== RAN (GTP-binding nuclear protein Ran), Chlorocebus sabaeus ==

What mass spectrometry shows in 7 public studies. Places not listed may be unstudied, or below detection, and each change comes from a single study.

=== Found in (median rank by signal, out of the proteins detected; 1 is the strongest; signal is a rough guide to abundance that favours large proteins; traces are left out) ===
COS-7 cells  #180 of 7900 (1 study)
Vero E6 cells (Chlorocebus sabaeus with Severe acute respiratory syndrome coronavirus 2)  #210 of 2900 (6 studies, 100 to 1000)
Vero E6 cells  #870 of 5100 (2 studies, 640 to 1100)